Homo sapiens HOOK1 (Protein Hook homolog 1) (entries 1 to 175 of 351)

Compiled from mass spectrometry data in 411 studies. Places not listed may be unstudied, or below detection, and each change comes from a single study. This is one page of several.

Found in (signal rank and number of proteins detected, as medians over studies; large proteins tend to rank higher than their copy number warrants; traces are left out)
* esophageal epithelium | rank 230 of 2500 (1 study)
* SNU-C5 cells (Homo sapiens with Escherichia coli) | rank 490 of 9100 (1 study)
* SNU-C5 cells | rank 470 of 8000 (1 study)
* MCF7 and T47D cells | rank 740 of 7400 (1 study)
* ABC-1 cells | rank 560 of 3300 (1 study)
* NCI-H1568 cells | rank 880 of 7200 (1 study)
* testis | rank 840 of 5700 (1 study)
* COR-L24 cells | rank 1100 of 8500 (1 study)
* Ewing sarcoma cells | rank 1200 of 7300 (1 study)
* retinal pigment epithelium | rank 1200 of 7100 (1 study)
* LS180 cells | rank 1500 of 11000 (1 study)
* LNCaP AI cells | rank 1300 of 6700 (1 study)
* kidney tubulointerstitium | rank 1300 of 6800 (1 study)
* kidney tubules | rank 1100 of 5000 (1 study)
* renal proximal tubular epithelial cells (Homo sapiens with BK polyomavirus) | rank 1400 of 7500 (1 study)
* GP2d cells | rank 1300 of 6200 (1 study)
* kidney cortex | rank 1300 of 6200 (1 study)
* renal proximal tubular epithelial cells | rank 1400 of 7500 (1 study)
* cultured breast cell line | rank 1400 of 6900 (1 study)
* TT cells | rank 1500 of 8100 (1 study)
* mammary xenograft tumor (Homo sapiens with Mus musculus) | rank 1600 of 8100 (1 study)
* A549-ACE2 cells (Homo sapiens with Severe acute respiratory syndrome-related coronavirus) | rank 1300 of 5700 (1 study)
* HT-29 cells | rank 1500 of 7500 (5 studies, 400 to 4100)
* iPSC-derived retinal pigment epithelium | rank 1600 of 7600 (1 study)
* MDA-MB-468 cells | rank 1400 of 6200 (4 studies, 1300 to 3700)
* sperm | rank 1300 of 5000 (5 studies, 670 to 2100)
* KYSE-270 cells | rank 1800 of 8300 (1 study)
* LS174T cells | rank 1300 of 4700 (2 studies, 950 to 1700)
* RC-K8 cells | rank 1800 of 7800 (1 study)
* RERF-LC-KJ cells | rank 1200 of 3300 (1 study)
* colon goblet cells | rank 1700 of 6800 (1 study)
* colorectal cancer organoids | rank 1700 of 6200 (3 studies, 730 to 3300)
* liver spheroids | rank 1700 of 5900 (1 study)
* OE33 cells | rank 1500 of 4600 (2 studies, 970 to 2000)
* esophagus | rank 1400 of 4000 (4 studies, 760 to 3500)
* skin organoid epidermis | rank 1900 of 7100 (1 study)
* prefrontal cortex | rank 2100 of 8500 (1 study)
* PEO1 cells | rank 1800 of 6300 (1 study)
* pancreatic duct-like organoids | rank 1700 of 5200 (2 studies, 1600 to 1800)
* SW620 cells | rank 1900 of 6700 (4 studies, 1600 to 3500)
* Ishikawa cells | rank 1700 of 5400 (2 studies, 950 to 2400)
* LS1034 cells | rank 2100 of 7900 (1 study)
* KM12L4a cells | rank 1800 of 5600 (1 study)
* HCT-15 cells | rank 1900 of 5900 (2 studies, 1700 to 2000)
* oocytes | rank 1100 of 1900 (1 study)
* pancreatic stroma | rank 1800 of 5300 (1 study)
* SW48 cells | rank 1500 of 3400 (1 study)
* K029A cells | rank 2000 of 6600 (1 study)
* A549-ACE2 cells (Homo sapiens with Severe acute respiratory syndrome coronavirus 2) | rank 1800 of 5400 (2 studies, 1200 to 2500)
* Calu-3 cells (Homo sapiens with Severe acute respiratory syndrome coronavirus 2) | rank 2200 of 7400 (3 studies, 1000 to 2800)
* pancreatic islets | rank 1900 of 5800 (2 studies, 1000 to 2900)
* tear fluid | rank 1400 of 3200 (2 studies, 670 to 2200)
* germinal vesicle oocytes | rank 2000 of 6000 (1 study)
* KM12SM cells | rank 2100 of 6700 (1 study)
* iPSC-derived midbrain progenitor cells | rank 2100 of 6700 (1 study)
* colon organoids | rank 1900 of 5400 (2 studies, 1700 to 2200)
* skeletal muscle | rank 1900 of 5100 (1 study)
* NCI-H660 cells | rank 2600 of 9500 (1 study)
* mammary epithelial and breast cancer cell lines | rank 1700 of 4300 (1 study)
* SK-MEL-28 cells | rank 2800 of 11000 (1 study)
* prostate tumor orthograft (Homo sapiens with Mus musculus) | rank 1500 of 3000 (1 study)
* H441 cells | rank 2400 of 7700 (2 studies, 2300 to 2400)
* A549-ACE2 cells | rank 2000 of 5400 (2 studies, 1400 to 2600)
* SW1463 cells | rank 2500 of 8600 (1 study)
* Caco-2 cells (Homo sapiens with Severe acute respiratory syndrome coronavirus 2) | rank 1900 of 5100 (4 studies, 1400 to 2500)
* trophoblast stem cells | rank 1800 of 4400 (1 study)
* breast tumor | rank 1700 of 3600 (2 studies, 80 to 3200)
* MCF-7 cells | rank 2300 of 6900 (17 studies, middle half 1600 to 2500)
* SK-BR-3 cells | rank 2100 of 5700 (2 studies, 1200 to 3000)
* pancreatic tumor epithelium | rank 1600 of 3200 (1 study)
* metastatic pancreatic ductal adenocarcinoma tumor | rank 2400 of 7000 (1 study)
* urothelial cells (Homo sapiens with BK polyomavirus) | rank 2500 of 7500 (1 study)
* urothelial cells | rank 2500 of 7500 (1 study)
* IGROV1 cells | rank 2100 of 5200 (1 study)
* A673 cells | rank 2200 of 5900 (2 studies, 2000 to 2400)
* 22Rv1 cells | rank 2200 of 6000 (5 studies, 820 to 2600)
* SW1710 cells | rank 1500 of 2500 (1 study)
* LNCaP cells | rank 2300 of 6300 (5 studies, 1200 to 3100)
* OVCAR-3 cells | rank 2700 of 8700 (2 studies, 1600 to 3800)
* SW480 and SW620 cells | rank 1800 of 3700 (1 study)
* NCI-H929 cells | rank 2700 of 8500 (1 study)
* VCaP cells | rank 2300 of 6300 (2 studies, 1900 to 2800)
* transplanted colon organoids | rank 2000 of 4700 (1 study)
* KM12C cells | rank 2500 of 6800 (1 study)
* SW480 cells | rank 2700 of 7900 (5 studies, 2000 to 4600)
* colon mucosa | rank 2000 of 4600 (2 studies, 1800 to 2300)
* MKL-1 cells (Homo sapiens with Merkel cell polyomavirus) | rank 1900 of 3900 (1 study)
* primary hepatocytes | rank 2200 of 5400 (2 studies, 1300 to 3200)
* JHOC-5 cells | rank 2500 of 6900 (2 studies, 1900 to 3200)
* kidney | rank 2100 of 4500 (3 studies, 1200 to 3100)
* intestinal organoid monolayers (Homo sapiens with microbial community) | rank 2500 of 6300 (1 study)
* HCT116 cells | rank 2400 of 6100 (22 studies, middle half 2200 to 2900)
* enteroids | rank 2500 of 6300 (1 study)
* embryoid bodies | rank 2600 of 7200 (1 study)
* Caco-2 cells | rank 2200 of 5200 (5 studies, 1100 to 4600)
* kidney tubular epithelial cells | rank 3000 of 9200 (1 study)
* H9 embryonic stem cells | rank 2100 of 4600 (1 study)
* HaCaT cells (Homo sapiens with Human alphaherpesvirus 1) | rank 2400 of 5800 (1 study)
* 2-cell embryo | rank 2500 of 6100 (1 study)
* heart left ventricle | rank 2000 of 4000 (2 studies, 1600 to 2500)
* ovarian clear cell carcinoma cells | rank 2500 of 6100 (1 study)
* SK-MEL-2 cells | rank 2900 of 8000 (1 study)
* VL-17A cells | rank 2500 of 6100 (1 study)
* cerebral organoids | rank 2300 of 5300 (2 studies, 900 to 3800)
* T47D cells | rank 2300 of 5200 (6 studies, 1100 to 3700)
* epidermis of skin equivalent | rank 2000 of 3700 (1 study)
* KM12 cells | rank 2400 of 5500 (2 studies, 880 to 3900)
* 1321N1 cells | rank 3400 of 11000 (1 study)
* WaGa cells (Homo sapiens with Merkel cell polyomavirus) | rank 2100 of 4200 (1 study)
* Calu-3 cells | rank 2800 of 7400 (2 studies)
* Huh7 cells (Homo sapiens with SARS coronavirus) | rank 2600 of 6500 (1 study)
* OE19 cells | rank 1900 of 3200 (1 study)
* exocrine pancreas parenchyma | rank 2600 of 5900 (1 study)
* prostate cancer cells | rank 3100 of 8400 (2 studies, 2900 to 3200)
* embryonic stem cells | rank 3000 of 8100 (4 studies, 2400 to 3800)
* BT-20 cells | rank 3000 of 8100 (1 study)
* DLD-1 cells | rank 2200 of 4200 (8 studies, middle half 1800 to 2600)
* colorectal tumor | rank 3400 of 10000 (1 study)
* intestinal epithelial cell monolayers | rank 2500 of 5500 (1 study)
* PeTa cells | rank 2100 of 3700 (1 study)
* nasal epithelium ALI culture | rank 2300 of 4300 (1 study)
* bronchial epithelial cells (Homo sapiens with Severe acute respiratory syndrome coronavirus 2) | rank 2600 of 5400 (1 study)
* MCF7-TR cells | rank 2000 of 3100 (1 study)
* Flp-In T-REx 293 cells | rank 3200 of 8300 (1 study)
* HEK293T cells | rank 2800 of 6200 (29 studies, middle half 2100 to 3800)
* RKO cells | rank 3000 of 7200 (2 studies, 860 to 5100)
* head and neck squamous cell carcinoma tumor | rank 3400 of 9200 (1 study)
* SU.86.86 cells | rank 3200 of 7900 (1 study)
* HEK293 cells | rank 3000 of 6900 (33 studies, middle half 2300 to 3600)
* SKOV3-IP1 cells | rank 2800 of 6300 (1 study)
* ARPE-19 cells | rank 3300 of 8300 (1 study)
* hepatocytes | rank 2400 of 4500 (5 studies, 1800 to 3000)
* gastric cancer cell lines | rank 3100 of 7500 (1 study)
* colon cancer cells | rank 2800 of 6100 (1 study)
* nasal epithelium ALI culture (Homo sapiens with Severe acute respiratory syndrome coronavirus 2) | rank 2400 of 4300 (1 study)
* Ewing sarcoma xenograft tumors (Homo sapiens with Mus musculus) | rank 2700 of 5600 (1 study)
* patient-derived tumoroids | rank 2900 of 6600 (1 study)
* organotypic epidermis | rank 3000 of 6700 (1 study)
* bronchial epithelial cells | rank 2700 of 5500 (1 study)
* induced pluripotent stem cells | rank 3200 of 7800 (11 studies, middle half 2800 to 3900)
* RPMI-8226 cells | rank 2900 of 6200 (2 studies, 1400 to 4300)
* HEK293T cells (Homo sapiens with Severe acute respiratory syndrome coronavirus 2) | rank 2600 of 5200 (1 study)
* bronchial epithelial cells (Homo sapiens with Severe acute respiratory syndrome-related coronavirus) | rank 2700 of 5400 (1 study)
* prostate cancer organoids | rank 3100 of 7100 (1 study)
* liver | rank 2600 of 5000 (10 studies, middle half 2400 to 2700)
* OV231 cells | rank 3100 of 7200 (1 study)
* stratum corneum | rank 2200 of 3500 (1 study)
* tumor | rank 2900 of 6200 (1 study)
* skin | rank 2500 of 4400 (2 studies, 1800 to 3200)
* honeycomb cyst airway | rank 2200 of 3500 (1 study)
* CA1 region of hippocampus | rank 2700 of 5300 (1 study)
* MM.1S cells | rank 3100 of 6800 (5 studies, 1600 to 3900)
* Flp-In 293 cells | rank 3300 of 7700 (1 study)
* HCC1937 cells | rank 2400 of 4100 (1 study)
* pancreatic neuroendocrine neoplasm | rank 3200 of 7000 (1 study)
* CaOV3 cells | rank 2700 of 5000 (1 study)
* Huh7 cells (Homo sapiens with MERS coronavirus) | rank 3200 of 6900 (1 study)
* A431 cells | rank 3400 of 8000 (2 studies, 2100 to 4800)
* NT2-D1 cells | rank 2700 of 4800 (1 study)
* HaCaT cells | rank 3500 of 8400 (3 studies, 2400 to 4800)
* luminal progenitor cells | rank 2900 of 5800 (1 study)
* stem cell-derived cerebral organoids | rank 2900 of 5600 (1 study)
* SW1990 cells | rank 3200 of 7000 (1 study)
* ileum | rank 2300 of 3500 (1 study)
* low-grade serous ovarian carcinoma cell lines | rank 2900 of 5500 (1 study)
* pancreas | rank 3100 of 6300 (2 studies, 3000 to 3100)
* H1299 cells | rank 3400 of 7500 (2 studies, 2000 to 4800)
* HPAC cells | rank 3100 of 6100 (1 study)
* exocrine pancreas | rank 3000 of 5800 (2 studies, 3000 to 3100)
* pancreatic cancer cell lines | rank 2400 of 3500 (1 study)
* hepatocyte spheroids | rank 2400 of 3700 (1 study)
* Merkel cell carcinoma xenograft tumor (Homo sapiens with Mus musculus) | rank 4100 of 11000 (1 study)
* BT-474 cells | rank 3100 of 5800 (4 studies, 1700 to 4700)
* colon | rank 2700 of 4400 (4 studies, 2100 to 3300)
* RPTEC/TERT1 cells | rank 2600 of 4000 (1 study)